**Map3k5, Mitogen-activated protein kinase kinase kinase 5 in Mus musculus**

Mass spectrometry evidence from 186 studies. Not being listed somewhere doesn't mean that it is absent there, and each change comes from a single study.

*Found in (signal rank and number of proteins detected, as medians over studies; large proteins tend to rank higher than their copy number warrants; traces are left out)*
kidney tubules; rank 540 of 6600 (1 study)
blood myeloid cells; rank 1200 of 6000 (1 study)
glomerulus; rank 1400 of 6200 (2 studies, 1100 to 1700)
marginal zone B cells; rank 1500 of 4900 (1 study)
splenic marginal zone B cells; rank 1500 of 4900 (1 study)
spermatogonia; rank 1900 of 7300 (1 study)
lung adenocarcinoma cells; rank 1700 of 5500 (1 study)
cardiac outflow tract; rank 1800 of 6200 (1 study)
MH22a cells; rank 1800 of 6300 (1 study)
pancreas; rank 2000 of 7900 (1 study)
thalamus; rank 2300 of 8800 (1 study)
cerebral cortex; rank 2200 of 6700 (8 studies, middle half 2000 to 3700)
subcutaneous white adipose tissue; rank 2200 of 6900 (2 studies, 490 to 4000)
prefrontal cortex; rank 2100 of 5600 (4 studies, 1800 to 3000)
cortical GFP-negative cells; rank 1600 of 3200 (1 study)
IMG microglial cells; rank 2700 of 8300 (1 study)
glomeruli; rank 2900 of 9700 (1 study)
brown adipose tissue; rank 2300 of 6000 (4 studies, 1400 to 5000)
colon epithelial cells; rank 2700 of 7700 (1 study)
femur; rank 2400 of 6200 (1 study)
lung neutrophils; rank 2000 of 4200 (1 study)
mini-oocytes; rank 2500 of 6000 (1 study)
B cells; rank 2700 of 6800 (2 studies, 2000 to 3400)
pelvis; rank 2600 of 6100 (1 study)
bone marrow neutrophils; rank 2200 of 4200 (1 study)
spleen B cells; rank 2600 of 5900 (2 studies, 2200 to 3000)
liver; rank 2800 of 6500 (20 studies, middle half 2200 to 4000)
bone marrow-derived macrophages; rank 3100 of 7800 (3 studies, 2000 to 4700)
forearm bone; rank 2800 of 6400 (1 study)
brain; rank 2700 of 6000 (25 studies, middle half 2600 to 3700)
full-grown oocytes; rank 2300 of 4200 (1 study)
alveolar macrophages; rank 2300 of 4000 (1 study)
mesangial cells; rank 2100 of 3500 (1 study)
heart left ventricle; rank 2600 of 5000 (3 studies, 2200 to 2600)
blood basophils; rank 2200 of 3700 (1 study)
gastric epithelial cells; rank 2400 of 4400 (1 study)
thoracic aorta; rank 3300 of 7900 (1 study)
retina; rank 3100 of 6700 (2 studies, 2200 to 4000)
pancreatic islets; rank 3500 of 8500 (2 studies, 2500 to 4400)
hippocampus; rank 2900 of 5600 (12 studies, middle half 2500 to 3900)
striatum; rank 3400 of 7200 (4 studies, 1200 to 4000)
testis; rank 4000 of 9600 (2 studies, 3500 to 4500)
microglia; rank 3400 of 6800 (4 studies, 2800 to 4900)
right ventricle; rank 2800 of 4900 (2 studies, 2700 to 3000)
sperm; rank 2800 of 4600 (2 studies, 2700 to 2800)
left ventricle; rank 2900 of 4900 (3 studies, 1500 to 2900)
activated B cells; rank 3700 of 7800 (2 studies, 3400 to 4000)
intestinal epithelial cells; rank 3600 of 7300 (1 study)
spinal cord macrophages; rank 3900 of 8400 (1 study)
activated CD4+ T cells; rank 2900 of 4600 (2 studies, 2700 to 3100)
heart; rank 3100 of 5400 (6 studies, 2400 to 4500)
blood progenitor cells; rank 3900 of 8300 (1 study)
calvaria; rank 2900 of 4600 (1 study)
subcutaneous adipose tissue; rank 4100 of 8700 (1 study)
forebrain; rank 3800 of 7600 (1 study)
kidney; rank 3500 of 6300 (10 studies, middle half 3100 to 4400)
Th2 cells; rank 3800 of 7200 (2 studies, 3100 to 4400)
kidney glomerulus; rank 4200 of 8800 (1 study)
primary neurons; rank 4300 of 9200 (1 study)
astrocytes; rank 3700 of 6800 (2 studies, 3400 to 3900)
MIN6 cells; rank 4100 of 8300 (1 study)
cultured microglia; rank 3900 of 7000 (1 study)
bone marrow inflammatory monocytes; rank 3800 of 6700 (1 study)
spermatocytes; rank 4000 of 7000 (1 study)
hippocampal neurons; rank 4300 of 8000 (1 study)
cerebellum; rank 4000 of 6700 (4 studies, 3300 to 4600)
visceral adipose tissue; rank 4600 of 8700 (1 study)
spleen; rank 4200 of 7300 (2 studies, 3200 to 5200)
lung; rank 4300 of 7400 (8 studies, middle half 3900 to 4700)
late 1-cell embryo; rank 3600 of 5200 (2 studies)
mammary xenograft tumor (Homo sapiens with Mus musculus); rank 4600 of 8300 (1 study)
CD4+ T cells; rank 4200 of 7100 (4 studies, 3500 to 5000)
mast cells; rank 4100 of 6600 (1 study)
cancer-associated fibroblasts; rank 3700 of 5500 (1 study)
hypothalamus; rank 4300 of 7100 (2 studies, 3700 to 5000)
lymph node T cells; rank 4300 of 7000 (1 study)
stomach; rank 4500 of 7700 (3 studies, 3100 to 5200)
diaphragm; rank 4100 of 6100 (1 study)
ovary; rank 4400 of 6900 (2 studies, 4000 to 4800)
peritoneal macrophages; rank 4400 of 6800 (1 study)
Th17 cells; rank 4100 of 6000 (1 study)
thymus; rank 4800 of 8000 (1 study)
dorsal root ganglion; rank 4700 of 7600 (2 studies, 3700 to 5800)
cortical neurons; rank 5200 of 8600 (1 study)
hepatoma cells; rank 5400 of 8600 (1 study)

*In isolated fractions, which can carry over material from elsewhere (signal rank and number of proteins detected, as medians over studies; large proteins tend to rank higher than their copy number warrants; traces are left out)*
cerebral cortex, synaptoneurosomes; rank 1600 of 8600 (1 study)
cerebral cortex, cytosol; rank 2200 of 8200 (1 study)

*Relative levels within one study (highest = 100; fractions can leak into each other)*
right ventricle 100, left ventricle 88, right atrium 25
cerebral cortex 100, cerebellum 59, hippocampus 48

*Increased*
splenic CD23+ B cells from mice, purified and stimulated in vitro | TLR9 ligand added vs none, in wild-type B cells stimulated with anti-IgM and anti-CD40 | 1.8× (n=4)
splenic CD23+ B cells from mice, purified and stimulated in vitro | TLR9 ligand added vs none, in Rock1 knockout B cells stimulated with anti-IgM and anti-CD40 | 1.9× (n=4)
sorted CD45-intermediate B220-intermediate IgM-negative pro- and pre-B cell precursors from bone marrow of mice | leukemia with heterozygous mutant IL7R vs control pro/pre-B cells | 2× (n=3)
brain of C57BL/6J mice | 4 weeks vs 1 week of age | 1.8× (n=9)
brown adipose tissue of adult male C57BL/6J mice | diet-induced obesity (high-fat diet) vs normal chow control | 1.5× (n=6)
CD8 T cells sorted from lymph nodes of P14 TCR-transgenic mice after in vitro peptide stimulation | PD184352 (2 uM) vs no inhibitor, both GP33-stimulated for 24 h | 2.2× (n=3)
CD8+ T cells from wild-type mice | CD3/CD28 stimulation for 48 h vs not stimulated, Foxk1 knockout | 1.8× (n=4)
mouse EPP2 pancreatic cancer cells with doxycycline-induced Cas9 | Ctu1 knockout vs control, both with 50 nM rapamycin | 1.6× (n=5)
mouse EPP2 pancreatic cancer cells with doxycycline-induced Cas9 | Elp3 knockout vs control, both with 50 nM rapamycin | 1.7× (n=5)
mouse EPP2 pancreatic cancer cells with doxycycline-induced Cas9 | 50 nM rapamycin (40 h) vs DMSO in Ctu1 knockout cells | 1.6× (n=5)
mouse EPP2 pancreatic cancer cells with doxycycline-induced Cas9 | 50 nM rapamycin (40 h) vs DMSO in Elp3 knockout cells | 1.7× (n=5)
kidney of adult male C57Bl6 mice | 30% caloric restriction vs ad libitum feeding, both with vehicle | quantified only in restriction + vehicle (n=5)
kidney of C57BL/6J mice | 4 weeks vs 1 week of age | 1.8× (n=10)
cytoplasmic fraction of livers from 3-month-old C57BL/6 mice | hepatocyte-specific Atg7 knockout vs control | 2.7×
liver of adult male CD2F1 mice | C26 tumour-bearing cachexia vs PBS control, both vehicle-treated | quantified only in cachexia vehicle (n=4)
pancreatic islets of female mice | beta-cell Vps41 knockout vs floxed control | 2.5× (n=3)
spleen of C57BL/6J mice | 4 weeks vs 1 week of age | 1.9× (n=10)

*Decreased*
primary B cells from mouse lymph nodes, activated in culture | LPS + IL-4 stimulation vs naive | 2.5× (n=3)
primary B cells from mouse lymph nodes | activated vs naive | 3.8× (n=3)
B cells purified from lymph nodes of adult C57BL/6 mice | anti-IgM (40 h) vs naive | 1.6× (n=3)
B cells purified from lymph nodes of adult C57BL/6 mice | anti-IgM + anti-CD40 + IL-4 (40 h) vs naive | 2.7× (n=3)
B cells purified from lymph nodes of adult C57BL/6 mice | anti-IgM + IL-4 (40 h) vs naive | 2.4× (n=3)
primary CD4+ T cells from mice transduced with an empty vector | CD3/CD28 activation for 24 h vs non-stimulated, empty vector | 2.1× (n=4)
primary CD4+ T cells from mice transduced with an empty vector | CD3/CD28 activation for 48 h vs non-stimulated, empty vector | 1.9× (n=4)
EpCAM+ colonic epithelial cells sorted from distal colon of C57BL/6 mice | wild-type C. rodentium-attached cells (6 dpi) vs uninfected | 1.4× (n=3)
EpCAM+ colonic epithelial cells sorted from distal colon of C57BL/6 mice | CRM12 C. rodentium-attached cells (6 dpi) vs uninfected | 1.4× (n=3)
mouse Hepa1-6 hepatoma cells | 6-AN/Cys@ZIF-8 (24 h) vs untreated | 1.7× (n=4)
Lin-negative leukemia stem cells sorted from spleens of leukemic mice | Slc6a6 (TauT) knockout vs wild type | 1.7× (n=5)
liver of mice | liver-specific Lonp1 knockout vs wild type | 1.7× (n=3)
cytoplasmic fraction of livers from 3-month-old C57BL/6 mice | p62 T352A knock-in vs p62 wild type, both with hepatocyte Atg7 knockout | 2.2×
cultured primary mouse mast cells | IL-4 vs untreated | 1.6× (n=4)
cultured primary mouse mast cells | IgE and IL-4 vs untreated | 2× (n=4)
cultured primary mouse mast cells | IgE, IL-4 and IL-33 vs untreated | 1.6× (n=4)
back skin of adult mice | imiquimod with vehicle gel vs vehicle gel only | 1.6× (n=6)
sorted male germ cells from mouse testis | early diplotene vs late pachytene spermatocytes | quantified only in Late pachytene (n=3)

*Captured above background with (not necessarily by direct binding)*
streptavidin pull-downs from mouse cells expressing ectromelia virus C15 protein constructs | C15-TurboID proximity labeling vs 802-TurboID control | quantified only in Turbo-C15 (n=5)

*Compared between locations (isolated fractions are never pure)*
Mus musculus | GFP-positive interneurons vs GFP-negative cells, both from sham mice | 15× higher (n=6)
Mus musculus | hippocampus vs cerebral cortex | 1.6× lower (n=16)
Mus musculus | liver vs brain | 1.4× lower (n=2)
Mus musculus | liver vs brain | 1.5× lower (n=2)
Mus musculus | mesangial cells vs endothelial cells | 2× higher (n=5)
heart tissue of mice | right atrium vs right ventricle | 4× lower (n=3)

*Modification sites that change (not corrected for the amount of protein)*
S1036 phosphorylation (O35099): mouse 3T3-L1 adipocytes differentiated in culture | LY2090314 (100 nM, 20 min) vs DMSO | 2.6× lower (n=4)
S1036 phosphorylation (O35099): mouse Ba/F3 pro-B cells expressing JAK2 | EPO vs untreated, wild-type JAK2 | 2.2× lower (n=4)
S1036 phosphorylation (O35099): quiescent primary lung fibroblasts from mice, grown to confluence in culture | 450 mOsm/l medium vs 350 mOsm/l control, both at 37 °C | 1.4× higher (n=2)
S1036 and/or S1040 phosphorylation (O35099): mouse 3T3-L1 adipocytes differentiated in culture | insulin (100 nM, 10 min) vs no insulin, in control cells | 1.6× lower (n=6)
S1036 and/or S1040 phosphorylation (O35099): mouse 3T3-L1 adipocytes differentiated in culture | dexamethasone vs untreated, both insulin-stimulated | 1.7× lower (n=4)
S1036 and/or S1040 phosphorylation (O35099): mouse 3T3-L1 adipocytes differentiated in culture | dexamethasone vs untreated, both unstimulated | 2.6× lower (n=4)
S1040 phosphorylation (O35099): mouse Ba/F3 pro-B cells expressing JAK2 | EPO vs untreated, wild-type JAK2 | 2× lower (n=4)